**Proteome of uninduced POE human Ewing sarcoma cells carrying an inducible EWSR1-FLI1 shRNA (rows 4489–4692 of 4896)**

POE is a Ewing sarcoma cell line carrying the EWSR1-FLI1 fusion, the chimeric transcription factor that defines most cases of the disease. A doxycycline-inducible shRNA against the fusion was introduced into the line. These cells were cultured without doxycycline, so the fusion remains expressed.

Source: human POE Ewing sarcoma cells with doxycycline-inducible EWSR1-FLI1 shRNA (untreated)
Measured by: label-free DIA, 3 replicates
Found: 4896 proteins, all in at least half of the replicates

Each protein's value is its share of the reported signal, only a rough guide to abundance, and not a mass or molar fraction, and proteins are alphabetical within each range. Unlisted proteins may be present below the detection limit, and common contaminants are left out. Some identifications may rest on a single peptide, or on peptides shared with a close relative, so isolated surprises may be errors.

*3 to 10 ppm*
AGA
ALOX5
ANGEL2
AP3S2
ARHGAP4
BACC1
CAVIN1
CCDC90B
CDC42EP1
CDCA5
CNGB1
COMMD10
CORO2A
CSTB
DGCR8
DNAJC21
ELP6
ERCC2
FAHD2A
FAM20A
FHL3
KIF21B
LEPROTL1
MED12
METTL14
MRPL57
NCOA6
PEX10
PPM1L
PRUNE1
RBM45
RETREG2
RETREG3
SELENOH
SHANK2
SUPT4H1
TENM2
TMEM161A
TSPAN6
UBE3B
VAMP4
WDR81

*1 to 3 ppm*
ABAT
ABL2
ACTR6
ADGRA3
ADPRH
AGPAT3
AK4
ALKBH5
ANXA3
ARHGEF15
B3GLCT
BCL7B
BCL7C
BGN
BTK
C1orf198
CASP2
CBX2
CCDC8
CD58
CDK3
CEP41
CERS4
CHEK2
CLIC2
CNPY4
CNRIP1
COG1
CRELD2
CST4
CTCF
DAP
DBI
DDX60
DEF6
DGKB
DNASE1L1
DOLK
DPY19L1
EDEM3
EMP3
EPHB2
EPN2
FAM107B
FAM169A
FAM8A1
FASTKD3
FAT1
FBXO21
FKBP14
FKBP7
FSTL1
FZD1
GNB1L
GTPBP3
HELZ2
ICMT
IFNGR1
INTS5
KCTD5
KDELR1
KDELR2
KIN
KRT19
LIMD2
LLGL2
LTBR
MANBAL
MEAK7
MED30
MED8
MEX3D
MGAT1
MID1
MLST8
MRFAP1
MRPL33
MRPS33
MRTFB
MTSS2
MX2
NCOA3
NDC80
NEK7
NFYB
NOL4L
NOMO1
NPAS2
NR2C2AP
NSUN5
NXT2
PEX16
PI15
POLR2L
PPT2
PRORP
PRRT4
PRSS8
PTCD1
RAB12
RAB20
RAB22A
RAB33B
RAD51
RASSF2
RBL1
RBM7
RBMS1
RBSN
RPF1
SCAI
SCML2
SCRN3
SDHC
SEMA4C
SEZ6L2
SH3BGRL3
SLC29A1
SLC30A5
SLC39A14
SMIM7
SNF8
SPARC
SPECC1
SQLE
STON1
SYT15
SYT6
TACC1
TAX1BP3
TBCEL
TBPL1
TGS1
THADA
TIMM23B
TIMMDC1
TIPIN
TMEM128
TMEM132A
TMEM41A
TP53I11
TRAPPC1
TRHDE
TRIM21
TRMT61A
TSEN34
TUBGCP6
TUT1
TXNDC15
USP1
USP22
WRN
WWC1
WWOX
ZFX
ZNF197
ZNF292
ZNF330
ZNF346
ZNF516
ZNF592
ZNF687